## CGL78 – Uncharacterized protein, Chlamydomonas reinhardtii

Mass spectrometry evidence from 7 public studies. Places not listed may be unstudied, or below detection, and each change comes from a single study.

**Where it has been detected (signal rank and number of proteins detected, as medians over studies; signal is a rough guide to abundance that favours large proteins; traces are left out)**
• cultured cells: rank 510 of 1900 (7 studies, 250 to 1300)

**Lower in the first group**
• 0.2 M NaCl for 18 h vs time-matched control without added NaCl — cultures of Chlamydomonas reinhardtii low-starch strain CC-4325 sta1-1 grown in TAP medium — 1.4-fold (n=2)
• 0.2 M NaCl for 18 h vs onset of NaCl stress (0 h) — cultures of Chlamydomonas reinhardtii low-starch strain CC-4325 sta1-1 grown in TAP medium — 1.3-fold (n=2)